**ppa – Inorganic pyrophosphatase in Vibrio parahaemolyticus**

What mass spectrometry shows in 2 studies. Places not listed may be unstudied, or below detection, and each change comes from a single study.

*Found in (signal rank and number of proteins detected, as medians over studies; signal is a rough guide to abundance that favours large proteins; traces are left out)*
- cultured cells [#640 of 2200 (1 study)]
- biofilm [#760 of 1600 (1 study)]

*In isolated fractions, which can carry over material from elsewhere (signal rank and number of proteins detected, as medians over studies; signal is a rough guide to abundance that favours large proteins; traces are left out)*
- cultured cells, culture medium [#200 of 790 (1 study)]